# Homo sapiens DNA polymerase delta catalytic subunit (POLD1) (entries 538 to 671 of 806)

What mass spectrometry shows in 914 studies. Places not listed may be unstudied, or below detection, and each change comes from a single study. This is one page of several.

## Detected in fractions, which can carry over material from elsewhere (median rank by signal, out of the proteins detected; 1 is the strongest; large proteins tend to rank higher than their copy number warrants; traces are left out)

AGS cells, extracellular vesicles (Homo sapiens with Helicobacter pylori)  no. 260 of 1600 (1 study)
HEK293F cells, nucleus  no. 510 of 5100 (1 study)
HEK293T cells, gel filtration complex fractions  no. 340 of 1500 (1 study)
Huh7 cells, cytoplasm  no. 660 of 5700 (1 study)
AGS cells, extracellular vesicles  no. 370 of 1400 (1 study)
HEK293T cells, FUS droplets  no. 520 of 2400 (1 study)
HEK293F cells, cytoplasm  no. 820 of 5700 (1 study)
ASC52telo cells, extracellular vesicles  no. 680 of 3700 (1 study)
naive pluripotent stem cells, chromatin  no. 840 of 5600 (1 study)
HEK293 cells, cytosol  no. 690 of 3500 (1 study)
KOPN-8 cells, cell surface  no. 570 of 2100 (1 study)
fibroblasts, nucleus  no. 1000 of 6600 (1 study)
U2OS cells, mitochondria  no. 580 of 2100 (1 study)
ARH-77 cells, cell surface  no. 640 of 2500 (1 study)
Expi293F cells, extracellular vesicles  no. 700 of 2900 (1 study)
SU-DHL-5 cells, chromatin  no. 760 of 3400 (1 study)
fibroblasts, nucleus (Homo sapiens with Murine respirovirus)  no. 1100 of 6600 (1 study)
HEK293T cells, REEP5-positive ER membrane vesicles  no. 870 of 3700 (1 study)
BV-173 cells, cell surface  no. 720 of 2500 (1 study)
HEK293 cells, chromatin  no. 1000 of 4500 (1 study)
fibroblasts, cytosol (Homo sapiens with Murine respirovirus)  no. 1200 of 5900 (1 study)
HEK293T cells, microsomes  no. 1300 of 6400 (1 study)
Huh7 cells, nucleus  no. 1100 of 4200 (1 study)
rhabdomyosarcoma cells, membranes  no. 1100 of 4500 (1 study)
fibroblasts, cytosol  no. 1400 of 6100 (1 study)

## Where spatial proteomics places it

nucleus  NCI-H1568 cells, NCI-H1975 cells, NCI-H2009 cells, NCI-H727 cells
nucleosol  HCC827 cells, MCF7 cells, NCI-H322 cells

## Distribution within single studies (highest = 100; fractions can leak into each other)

embryoid bodies 100, induced pluripotent stem cells 80, foreskin fibroblasts 38
HT-29 cells 100, induced pluripotent stem cells 98, RKO cells 58
embryoid bodies 100, embryonic stem cells 95, foreskin fibroblasts 53
embryonic stem cells 100, embryoid bodies 81, foreskin fibroblasts 56
KOPN-8 cells cell surface 100, BEL-1 cells cell surface 65, BV-173 cells cell surface 64, SEM cells cell surface 47, down to SUP-B15 cells cell surface 15
HL-60 cells 100, PLB-985 cells 82, ML-2 cells 80, MV4-11 cells 71, down to SKM-1 cells 40
RPMI-7951 cells 100, A375 cells 72, SK-MEL-1 cells 67, SH-4 cells 63, down to SK-MEL-3 cells 39
KYSE-270 cells 100, COR-L24 cells 87, SU.86.86 cells 63, TT cells 33
embryonic stem cells 100, 2102Ep cells 60
induced pluripotent stem cells 100, HUVEC 20, iPSC-derived endothelial cells 13
HLE cells 100, HLF cells 96, SNU-387 cells 89, HuH-1 cells 81, down to SNU-182 cells 49
Jurkat cells 100, BLM cells 91, SK-MEL-147 cells 80, A431 cells 69, down to MCF7 cells 40
SW1990 cells 100, MIA PaCa-2 cells 73, HPAC cells 57, Panc 10.05 cells 49, down to PANC-1 cells 31
A549 cells 100, K562 cells 87, U2OS cells 61, HEK293 cells 46, down to HepG2 cells 12
HLE cells 100, HLF cells 95, SNU-387 cells 87, HuH-1 cells 81, down to SNU-182 cells 48
A2780 cells 100, IGROV1 cells 82, CaOV3 cells 66, JHOC-5 cells 50, down to NIH:OVCAR-3 cells 32
MCF10A cells 100, MDA-MB-231 cells 42, BT-549 cells 25
fractions of HEK293T cells: whole 100, microsomes 77, SEC61b-positive ER membrane vesicles 49
fractions of MDA-MB-231 cells: small extracellular vesicles 100, blebbisomes 52, motile vesicles 35, large extracellular vesicles 33

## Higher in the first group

adrenocortical tumour vs normal adrenal tissue — adrenal gland tissue from children — 1.6× (n=32)
EBV infection (4 days) vs uninfected — primary B cells isolated from human peripheral blood and cultured — 2.4× (n=3)
EBV infection (7 days) vs uninfected — primary B cells isolated from human peripheral blood and cultured — 2.1× (n=3)
EBV infection (14 days) vs uninfected — primary B cells isolated from human peripheral blood and cultured — 1.6× (n=3)
3D culture vs 2D culture — human C3A hepatocellular carcinoma cells — 2× (n=3)
colorectal cancer tumor vs adjacent normal tissue — colon tissue from colorectal cancer patients — 1.6× (n=45)
1% O2 vs 20% O2 for 7 days — primary human coronary artery endothelial cells cultured for 7 days — 2.6× (n=5)
toxic epidermal necrolysis vs healthy skin — pan-cytokeratin-positive keratinocytes laser-microdissected from FFPE skin biopsies of people — 1.9× (n=5)
heat shock vs control — crude chromatin fraction of human HEK293 cells — 4.3× (n=3)
heat shock followed by recovery vs control — crude chromatin fraction of human HEK293 cells — 3.3× (n=3)
formalin fixation vs fresh-frozen, 120 min heat incubation — human HEK293 cells — 6.2× (n=4)
HCMV infection (72 h) vs mock, in wild-type cells — human HFF-1 foreskin fibroblasts — 2.3× (n=4)
HCMV infection (48 h) vs mock, in ZAP knockout cells — human HFF-1 foreskin fibroblasts — 2.5× (n=4)
iPSC 201B7 vs parental dermal fibroblasts — human induced pluripotent stem cells 201B7 vs human dermal fibroblasts HDF1388 in culture — 6.3× (n=3)
JC polyomavirus infection (day 14) vs mock infection — small extracellular vesicles from the supernatant of human iPSC-derived astrocytes — quantified only in JCPyV D14 (n=4)
JC polyomavirus infection (day 21) vs mock infection — small extracellular vesicles from the supernatant of human iPSC-derived astrocytes — quantified only in JCPyV D21 (n=4)
JC polyomavirus infection (day 28) vs mock infection — small extracellular vesicles from the supernatant of human iPSC-derived astrocytes — quantified only in JCPyV D28 (n=4)
PUM2 siRNA vs non-targeting siRNA — human KGN granulosa tumor cells — 2× (n=3)
day 34 vs day 22 of differentiation — kidney organoids differentiated from human induced pluripotent stem cells — 1.6× (n=3)
hepatocellular carcinoma tumor vs adjacent non-tumor tissue — liver tissue from patients with hepatocellular carcinoma — 2.2× (n=124)
large cell neuroendocrine carcinoma vs adenocarcinoma — early-stage non-small cell lung cancer tumours — 1.5× (n=10)
NEDD4 siRNA knockdown vs control siRNA — human MDA-MB-231 breast cancer cells — 1.6× (n=3)
fragile X syndrome vs control — neurons differentiated from human pluripotent stem cells — 1.7× (n=4)
signet ring carcinoma cells vs non-cancerous epithelial cells — laser-microdissected cells from formalin-fixed prostate tissue of a patient with signet ring cell carcinoma — 2.4× (n=3)
STAU1 knockdown vs control — human RD embryonal rhabdomyosarcoma cells — 1.8× (n=3)
48 h after enzymatic dissociation vs undissociated monolayer — human induced pluripotent stem cell-derived retinal pigment epithelium monolayers — 1.7× (n=3)
olaparib vs DMSO, both ARH3 knockout with 90 min H2O2 — chromatin fraction of human U2OS ARH3 knockout cells — 1.6× (n=4)

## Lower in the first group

6 Gy irradiation (48 h) vs untreated, in PBRM1 knockout cells — human 1BR3-hTERT immortalized fibroblasts — 2.3× (n=2)
auranofin vs untreated control — human A375 melanoma cells — 1.9× (n=3)
gemcitabine (20 nM, 24 h) vs untreated — human A375 melanoma cells — 1.6× (n=3)
vemurafenib (24 h) vs untreated — human A375 melanoma cells — 1.5× (n=3)
riboflavin-deficient vs 1 µM riboflavin medium, 96 h — human A375 melanoma cells — 2.4× (n=5)
riboflavin-deficient vs 1 µM riboflavin medium, 144 h — human A375 melanoma cells — 5.1× (n=5)
bleomycin (60 ug/mL, 72 h) vs DMSO control — human A549 lung adenocarcinoma cells — 2.7× (n=5)
dexamethasone (1 µM, 48 h) vs untreated — human A549 lung adenocarcinoma cells — 1.9× (n=4)
cisplatin vs dimethylformamide vehicle — human A549 lung carcinoma cells — 1.7× (n=5)
4 Gy ionizing radiation vs unirradiated, both PRDX6 knockdown — human A549 lung carcinoma cells — 1.5× (n=3)
doxycycline-induced EWSR1-FLI1 knockdown vs untreated — human A673 Ewing sarcoma cells with doxycycline-inducible EWSR1-FLI1 shRNA — 1.9× (n=3)
osteogenic induction for 14 days vs growth medium (day 0), control shRNA cells — human ASC/TERT1 adipose-derived mesenchymal stem cells carrying a control shRNA vector — 1.7× (n=3)
20 µM E2 vs untreated — human BT474 breast cancer cells — 1.8× (n=4)
BT-549 triple-negative breast cancer cells vs non-tumorigenic MCF-10A cells — human BT-549 breast cancer cells vs human MCF-10A breast epithelial cells — 3.8× (n=9)
TWS119 (7 µmol/L) vs DMSO — chronically stimulated human primary CD8+ T cells expanded in culture — 1.5× (n=3)
cortical organoids (IDMA medium) vs undifferentiated iPSCs — 10-week cortical organoids differentiated from human induced pluripotent stem cells vs human induced pluripotent stem cells (UCLiOO017-A-1 line) — 18× (n=3)
omipalisib vs DMSO — CT5-3hTERT cancer-associated fibroblast spheroids — 1.6× (n=3)
covalent PIN1 inhibitor CL41 vs DMSO — cultured human cells — 1.6× (n=2)
covalent PIN1 inhibitor CL71 vs DMSO — cultured human cells — 1.4× (n=2)
FBL knockdown vs scrambled control, 96 h — cultured human cells — 1.5× (n=3)
14 days of differentiation (PBS) vs undifferentiated — human neural stem cells differentiated in culture for 14 days vs human neural stem cells in culture — 1.7× (n=3)
orthochromatic stage vs polychromatophilic stage — FACS-sorted erythroid cells from in vitro differentiation of human CD34+ hematopoietic stem and progenitor cells — 1.6× (n=4)
YRDC knockdown vs control knockdown, both in high threonine medium — human GSC456 glioblastoma stem cells — 1.4× (n=4)
NAA35 knockout vs wild type — human HAP1 cells — 2.9× (n=4)
chloroquine vs untreated — human Hap1 cells — 1.5× (n=2)
chloroquine vs untreated, both DDI2 knockout — human Hap1 cells — 1.7× (n=2)
gefitinib-resistant HCC827/GR vs parental HCC827 — human HCC827 lung adenocarcinoma cells — 3.1× (n=3)
20 µM berberine vs DMSO control — human HCT116 colon cancer cells — 4.3× (n=3, technical repeats)
40 µM berberine vs DMSO control — human HCT116 colon cancer cells — 2.2× (n=3, technical repeats)
AAV5 triple transfection (72 h) vs mock transfection — human FreeStyle 293-F (HEK293) suspension cells — 2.2× (n=3)
testosterone, follistatin and myokine cocktail combined vs untreated — human embryonic stem cell-derived skeletal muscle myotubes (GENEA016 line) differentiated in culture — 3.2× (n=3)
follistatin vs untreated — human embryonic stem cell-derived skeletal muscle myotubes (GENEA016 line) differentiated in culture — 3.2× (n=3)
HK83 Δtle5 Δglh vs wild-type HK83, both with A. actinomycetemcomitans JP2 — immortalized human gingival keratinocyte HGEK-16 cells — 3.5× (n=6)
narciclasine (24 h) vs DMSO — human HMC3 microglial cells — 1.6× (n=3)
Torin2 (24 h) vs DMSO — human HMC3 microglial cells — 1.6× (n=3)
miR-940 overexpression vs control pre-miR transfection — human HT-1080 fibrosarcoma cells — 2.3× (n=4)
elesclomol with CuCl2 vs vehicle (DMSO) — human HT-1080 fibrosarcoma cells — 1.4× (n=3)
RSL3 vs vehicle (DMSO) — human HT-1080 fibrosarcoma cells — 1.3× (n=3)
PHD2 and GSTP1 double knockout vs control — human HT29 colorectal cancer cells — 2.1× (n=3)
ionizing radiation-induced senescence vs proliferating cells — human hTERT RPE-1 retinal pigment epithelial cells — 3.6× (n=4)
Zika virus infection vs mock, in empty-vector control cells — human Huh7.5 hepatoma cells transduced with lentivirus — 2.1× (n=4)
dengue virus 2 infection vs mock, in empty-vector control cells — human Huh7.5 hepatoma cells transduced with lentivirus — 2× (n=5)
replicative senescent vs proliferative — NP-40-insoluble fraction of human IMR90 lung fibroblasts — 2.4× (n=4)
replicative senescent vs proliferative, both ATP-supplemented — NP-40-insoluble fraction of human IMR90 lung fibroblasts — 2.3× (n=4)
replicative senescent vs proliferative — NP-40-soluble fraction of human IMR90 lung fibroblasts — 1.6× (n=4)
replicative senescent vs proliferative — total lysate of human IMR90 lung fibroblasts — 2.1× (n=4)
Inflachromene (5 days) vs untreated — proliferative early-passage human IMR90 lung fibroblasts — 5.9× (n=3)
DMAG-17 (3 days) vs untreated — proliferative early-passage human IMR90 lung fibroblasts — 2.7× (n=3)
serum starvation (0.01% FBS, 1 day) vs complete medium — proliferative early-passage human IMR90 lung fibroblasts — 2.7× (n=3)
hydrogen peroxide (2 h, lysed 24 h later) vs untreated — proliferative early-passage human IMR90 lung fibroblasts — 1.9× (n=3)
induced hepatocytes vs iPSCs, both control — induced hepatocytes differentiated from human iPSCs in culture vs human induced pluripotent stem cells — 2.8× (n=5)
Ngn2-induced neurons (18 days) vs hiPSCs — human hiPSC-derived Ngn2-induced neurons vs human hiPSCs — 2.4× (n=2)
day 4 vs day 0 of neuronal differentiation — H9 human embryonic stem cells differentiating into induced neurons by NGN2 induction — 1.5× (n=2)
day 6 vs day 0 of neuronal differentiation — H9 human embryonic stem cells differentiating into induced neurons by NGN2 induction — 1.6× (n=2)
day 8 vs day 0 of neuronal differentiation — H9 human embryonic stem cells differentiating into induced neurons by NGN2 induction — 1.9× (n=2)
day 10 vs day 0 of neuronal differentiation — H9 human embryonic stem cells differentiating into induced neurons by NGN2 induction — 2.2× (n=2)
day 12 vs day 0 of neuronal differentiation — H9 human embryonic stem cells differentiating into induced neurons by NGN2 induction — 2.6× (n=2)
day 40 neurons vs undifferentiated iPSCs — human iPSC-derived NGN2-induced glial-free excitatory neurons (igNeurons) differentiated from iPSCs — 20× (n=3)
day 7 of neuronal induction vs undifferentiated iPSCs — human iPSC-derived cells carrying doxycycline-inducible NGN2, cultured feeder-free — 6.3× (n=3)
day 14 of neuronal induction vs undifferentiated iPSCs — human iPSC-derived cells carrying doxycycline-inducible NGN2, cultured feeder-free — 3.1× (n=3)
day 60 vs day 5 of maturation, wild type — human iPSC-derived cardiomyocytes — 5.4× (n=3)